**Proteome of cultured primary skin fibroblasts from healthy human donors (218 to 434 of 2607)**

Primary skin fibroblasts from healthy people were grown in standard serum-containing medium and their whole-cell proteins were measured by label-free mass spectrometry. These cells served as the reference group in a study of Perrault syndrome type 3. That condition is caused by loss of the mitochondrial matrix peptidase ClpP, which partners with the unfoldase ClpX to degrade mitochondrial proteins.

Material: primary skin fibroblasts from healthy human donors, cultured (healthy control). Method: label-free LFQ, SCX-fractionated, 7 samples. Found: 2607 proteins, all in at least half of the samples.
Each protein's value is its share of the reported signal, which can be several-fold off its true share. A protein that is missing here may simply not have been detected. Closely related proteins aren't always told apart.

PTBP1 (Polypyrimidine tract-binding protein 1): 0.081%; RPL35 (Large ribosomal subunit protein uL29): 0.08%, seen in 6 of 7; PRDX4 (Peroxiredoxin-4): 0.08%; ARPC1B (Actin-related protein 2/3 complex subunit 1B): 0.08%; MYO1C (Unconventional myosin-Ic): 0.08%; STOM (Stomatin): 0.08%; FKBP10 (Peptidyl-prolyl cis-trans isomerase FKBP10): 0.08%; CTTN (Src substrate cortactin): 0.08%; HNRNPU (Heterogeneous nuclear ribonucleoprotein U): 0.078%; CCT3 (T-complex protein 1 subunit gamma): 0.078%; CTSB (Cathepsin B): 0.078%; DARS1 (Aspartate--tRNA ligase, cytoplasmic): 0.078%; RPS13 (Small ribosomal subunit protein uS15): 0.077%; STAT1 (Signal transducer and activator of transcription 1-alpha/beta): 0.077%; DBN1 (Drebrin): 0.077%; NARS1 (Asparagine--tRNA ligase, cytoplasmic): 0.077%; RPS3A (Small ribosomal subunit protein eS1): 0.077%; SRM (Spermidine synthase): 0.077%; PABPC1 (Polyadenylate-binding protein 1): 0.077%; RPL17 (Large ribosomal subunit protein uL22): 0.077%; G3BP1 (Ras GTPase-activating protein-binding protein 1): 0.076%.
FASN (Fatty acid synthase): 0.076%; UGP2 (UTP--glucose-1-phosphate uridylyltransferase): 0.076%; RPS23 (Small ribosomal subunit protein uS12): 0.075%; DYNC1I2 (Cytoplasmic dynein 1 intermediate chain 2): 0.075%; AP2M1 (AP-2 complex subunit mu): 0.075%; EIF4B (Eukaryotic translation initiation factor 4B): 0.075%; AHNAK2 (Protein AHNAK2): 0.074%; EIF2S3/EIF2S3B (Eukaryotic translation initiation factor 2 subunit 3): 0.074%; YWHAB (14-3-3 protein beta/alpha): 0.074%; ANXA4 (Annexin A4): 0.074%; YBX3 (Y-box-binding protein 3): 0.074%; EPRS1 (Bifunctional glutamate/proline--tRNA ligase): 0.073%; VDAC2 (Non-selective voltage-gated ion channel VDAC2): 0.073%; NAGK (N-acetyl-D-glucosamine kinase): 0.072%; IPO5 (Importin-5): 0.071%; COPE (Coatomer subunit epsilon): 0.071%; MTHFD1 (C-1-tetrahydrofolate synthase, cytoplasmic): 0.071%; PGD (6-phosphogluconate dehydrogenase, decarboxylating): 0.071%; MTDH (Protein LYRIC): 0.071%; LMAN1 (Protein ERGIC-53): 0.07%; PGRMC2 (Membrane-associated progesterone receptor component 2): 0.07%.
DLD (Dihydrolipoyl dehydrogenase, mitochondrial): 0.07%; SUGT1 (Protein SGT1 homolog): 0.07%; CAPZB (F-actin-capping protein subunit beta): 0.07%; PDCD6IP (Programmed cell death 6-interacting protein): 0.069%; TCP1 (T-complex protein 1 subunit alpha): 0.069%; PA2G4 (Proliferation-associated protein 2G4): 0.069%; ACLY (ATP-citrate synthase): 0.069%; LRRC59 (Leucine-rich repeat-containing protein 59): 0.069%; SYNCRIP (Heterogeneous nuclear ribonucleoprotein Q): 0.069%; PSMA6 (Proteasome subunit alpha type-6): 0.068%; STT3A (Dolichyl-diphosphooligosaccharide--protein glycosyltransferase subunit STT3A): 0.068%; EIF2S2 (Eukaryotic translation initiation factor 2 subunit 2): 0.068%; XRCC6 (X-ray repair cross-complementing protein 6): 0.067%; S100A13 (Protein S100-A13): 0.067%; CAPN2 (Calpain-2 catalytic subunit): 0.067%; GLS (Glutaminase kidney isoform, mitochondrial): 0.067%; XRCC5 (X-ray repair cross-complementing protein 5): 0.067%; RPL10 (Large ribosomal subunit protein uL16): 0.066%; KARS1 (Lysine--tRNA ligase): 0.066%; ACTR2 (Actin-related protein 2): 0.066%; ESYT1 (Extended synaptotagmin-1): 0.066%.
RTN4 (Reticulon-4): 0.066%; EIF4H (Eukaryotic translation initiation factor 4H): 0.066%; SERBP1 (SERPINE1 mRNA-binding protein 1): 0.065%; KIF5B (Kinesin-1 heavy chain): 0.065%; ATP2A2 (Sarcoplasmic/endoplasmic reticulum calcium ATPase 2): 0.065%; PPP2R1A (Serine/threonine-protein phosphatase 2A 65 kDa regulatory subunit A alpha isoform): 0.064%; EIF3D (Eukaryotic translation initiation factor 3 subunit D): 0.064%; ATP1A1 (Sodium/potassium-transporting ATPase subunit alpha-1): 0.063%; PYCR1 (Pyrroline-5-carboxylate reductase 1, mitochondrial): 0.063%; SEPTIN11 (Septin-11): 0.063%; PSMD2 (26S proteasome non-ATPase regulatory subunit 2): 0.063%; P4HA2 (Prolyl 4-hydroxylase subunit alpha-2): 0.062%; PRDX2 (Peroxiredoxin-2): 0.061%; RPL13A/RPL13AP3 (Large ribosomal subunit protein uL13): 0.061%; HSPE1 (10 kDa heat shock protein, mitochondrial): 0.061%; RPL23A (Large ribosomal subunit protein uL23): 0.061%; ZYX (Zyxin): 0.061%; P4HA1 (Prolyl 4-hydroxylase subunit alpha-1): 0.061%; GSN (Gelsolin): 0.061%; MDH1 (Malate dehydrogenase, cytoplasmic): 0.061%; MYDGF (Myeloid-derived growth factor): 0.06%.
ATP5F1D (ATP synthase F(1) complex subunit delta, mitochondrial): 0.06%; S100A10 (Protein S100-A10): 0.06%; YWHAG (14-3-3 protein gamma): 0.06%; RPL14 (Large ribosomal subunit protein eL14): 0.059%; TALDO1 (Transaldolase): 0.059%; ANXA11 (Annexin A11): 0.059%; TMEM263 (Transmembrane protein 263): 0.059%; CCT6A (T-complex protein 1 subunit zeta): 0.058%; COPB1 (Coatomer subunit beta): 0.058%; RAB2A (Ras-related protein Rab-2A): 0.058%; MT-CO2 (Cytochrome c oxidase subunit 2): 0.058%; PLS3 (Plastin-3): 0.058%; PSMD4 (26S proteasome non-ATPase regulatory subunit 4): 0.057%; YARS1 (Tyrosine--tRNA ligase, cytoplasmic): 0.057%; TWF1 (Twinfilin-1): 0.057%; PHB2 (Prohibitin-2): 0.057%; PEBP1 (Phosphatidylethanolamine-binding protein 1): 0.057%; ERLIN1 (Erlin-1): 0.057%; APRT (Adenine phosphoribosyltransferase): 0.056%; ESYT2 (Extended synaptotagmin-2): 0.056%; HNRNPA2B1 (Heterogeneous nuclear ribonucleoproteins A2/B1): 0.056%.
TPD52L2 (Tumor protein D54): 0.056%; TUFM (Elongation factor Tu, mitochondrial): 0.055%; NPEPPS (Puromycin-sensitive aminopeptidase): 0.055%; VDAC3 (Non-selective voltage-gated ion channel VDAC3): 0.055%; COL6A3 (Collagen alpha-3(VI) chain): 0.055%; EIF2S1 (Eukaryotic translation initiation factor 2 subunit 1): 0.055%; ASPH (Aspartyl/asparaginyl beta-hydroxylase): 0.055%; ASNS (Asparagine synthetase [glutamine-hydrolyzing]): 0.055%; PRKAR1A (cAMP-dependent protein kinase type I-alpha regulatory subunit): 0.055%; EIF3A (Eukaryotic translation initiation factor 3 subunit A): 0.054%; GSTO1 (Glutathione S-transferase omega-1): 0.054%; APMAP (Adipocyte plasma membrane-associated protein): 0.053%; STRAP (Serine-threonine kinase receptor-associated protein): 0.053%; YWHAH (14-3-3 protein eta): 0.053%; HSPA4 (Heat shock 70 kDa protein 4): 0.053%; SHMT2 (Serine hydroxymethyltransferase, mitochondrial): 0.053%; TMEM43 (Transmembrane protein 43): 0.053%; PFKP (ATP-dependent 6-phosphofructokinase, platelet type): 0.053%; GSTP1 (Glutathione S-transferase P): 0.052%; CBR3 (Carbonyl reductase [NADPH] 3): 0.052%; ACAT1 (Acetyl-CoA acetyltransferase, mitochondrial): 0.052%.
RPL23 (Large ribosomal subunit protein uL14): 0.052%; VAPA (Vesicle-associated membrane protein-associated protein A): 0.052%; SNX1 (Sorting nexin-1): 0.051%; QARS1 (Glutamine--tRNA ligase): 0.051%; SPARC (SPARC): 0.051%; SH3BGRL3 (SH3 domain-binding glutamic acid-rich-like protein 3): 0.051%; USP14 (Ubiquitin carboxyl-terminal hydrolase 14): 0.051%; AIMP1 (Aminoacyl tRNA synthase complex-interacting multifunctional protein 1): 0.051%; PARK7 (Parkinson disease protein 7): 0.051%; PCYOX1 (Prenylcysteine oxidase 1): 0.05%; VPS35 (Vacuolar protein sorting-associated protein 35): 0.05%; RPL9 (Large ribosomal subunit protein uL6): 0.05%; ATP2B4 (Plasma membrane calcium-transporting ATPase 4): 0.05%; HSD17B4 (Peroxisomal multifunctional enzyme type 2): 0.05%; CARS1 (Cysteine--tRNA ligase, cytoplasmic): 0.05%; ACTR1A (Alpha-centractin): 0.05%; IMPDH2 (Inosine-5'-monophosphate dehydrogenase 2): 0.05%; FH (Fumarate hydratase, mitochondrial): 0.05%; SEPTIN2 (Septin-2): 0.05%; PRDX6 (Peroxiredoxin-6): 0.05%; PDLIM5 (PDZ and LIM domain protein 5): 0.049%.
CRABP2 (Cellular retinoic acid-binding protein 2): 0.049%; PRRC1 (Protein PRRC1): 0.049%; CANX (Calnexin): 0.049%; MAP1A (Microtubule-associated protein 1A): 0.049%; PRPS1 (Ribose-phosphate pyrophosphokinase 1): 0.049%; PAICS (Bifunctional phosphoribosylaminoimidazole carboxylase/phosphoribosylaminoimidazole succinocarboxamide synthetase): 0.048%; VARS1 (Valine--tRNA ligase): 0.048%; COPG1 (Coatomer subunit gamma-1): 0.048%; ATIC (Bifunctional purine biosynthesis protein ATIC): 0.048%; ITGA11 (Integrin alpha-11): 0.048%, seen in 6 of 7; SERPINE2 (Glia-derived nexin): 0.048%; PSMC4 (26S proteasome regulatory subunit 6B): 0.048%; RPL7A (Large ribosomal subunit protein eL8): 0.047%; ACADVL (Very long-chain specific acyl-CoA dehydrogenase, mitochondrial): 0.047%; GFPT1 (Glutamine--fructose-6-phosphate aminotransferase [isomerizing] 1): 0.047%; SLC3A2 (Amino acid transporter heavy chain SLC3A2): 0.047%; MAT2A (S-adenosylmethionine synthase isoform type-2): 0.047%; FERMT2 (Fermitin family homolog 2): 0.047%; USO1 (General vesicular transport factor p115): 0.047%; TFG (Protein TFG): 0.047%; LMNA (Prelamin-A/C): 0.047%.
MYO1B (Unconventional myosin-Ib): 0.047%; TNKS1BP1 (182 kDa tankyrase-1-binding protein): 0.047%; ATP6V1A (V-type proton ATPase catalytic subunit A): 0.046%; UGGT1 (UDP-glucose:glycoprotein glucosyltransferase 1): 0.046%; AKR1B1 (Aldo-keto reductase family 1 member B1): 0.046%; ATP5PO (ATP synthase peripheral stalk subunit OSCP, mitochondrial): 0.046%; WARS1 (Tryptophan--tRNA ligase, cytoplasmic): 0.046%; CFL2 (Cofilin-2): 0.046%; C1QBP (Complement component 1 Q subcomponent-binding protein, mitochondrial): 0.046%; CAPRIN1 (Caprin-1): 0.046%; PHB1 (Prohibitin 1): 0.045%; CPNE3 (Copine-3): 0.045%; STIP1 (Stress-induced-phosphoprotein 1): 0.045%; PICALM (Phosphatidylinositol-binding clathrin assembly protein): 0.045%; S100A11 (Protein S100-A11): 0.045%; EIF6 (Eukaryotic translation initiation factor 6): 0.044%; GRHPR (Glyoxylate reductase/hydroxypyruvate reductase): 0.044%; PSMA5 (Proteasome subunit alpha type-5): 0.044%; ETFA (Electron transfer flavoprotein subunit alpha, mitochondrial): 0.044%; CCT5 (T-complex protein 1 subunit epsilon): 0.044%; CAND1 (Cullin-associated NEDD8-dissociated protein 1): 0.044%.
ACAA2 (3-ketoacyl-CoA thiolase, mitochondrial): 0.044%; SHFL (Shiftless antiviral inhibitor of ribosomal frameshifting protein): 0.044%; HNRNPF (Heterogeneous nuclear ribonucleoprotein F): 0.044%; DCTN2 (Dynactin subunit 2): 0.044%; P3H1 (Prolyl 3-hydroxylase 1): 0.044%; TXNRD1 (Thioredoxin reductase 1, cytoplasmic): 0.044%; EIF3B (Eukaryotic translation initiation factor 3 subunit B): 0.044%; SSR1 (Translocon-associated protein subunit alpha): 0.043%; SRP72 (Signal recognition particle subunit SRP72): 0.043%; NAP1L4 (Nucleosome assembly protein 1-like 4): 0.043%; DDB1 (DNA damage-binding protein 1): 0.043%; RUVBL2 (RuvB-like 2): 0.043%; DDX1 (ATP-dependent RNA helicase DDX1): 0.043%; EIF3C/EIF3CL (Eukaryotic translation initiation factor 3 subunit C): 0.043%; AP2B1 (AP-2 complex subunit beta): 0.043%; SPTBN1 (Spectrin beta chain, non-erythrocytic 1): 0.043%; RPS10 (Small ribosomal subunit protein eS10): 0.043%; AKAP12 (A-kinase anchor protein 12): 0.043%; CAT (Catalase): 0.043%; PAK2 (Serine/threonine-protein kinase PAK 2): 0.042%; ABHD14B (Putative protein-lysine deacylase ABHD14B): 0.042%.
PLOD2 (Procollagen-lysine,2-oxoglutarate 5-dioxygenase 2): 0.042%; DAB2 (Disabled homolog 2): 0.042%; EIF4G1 (Eukaryotic translation initiation factor 4 gamma 1): 0.042%; COTL1 (Coactosin-like protein): 0.042%; FN1 (Fibronectin): 0.042%; ETFB (Electron transfer flavoprotein subunit beta): 0.042%; EIF5B (Eukaryotic translation initiation factor 5B): 0.042%.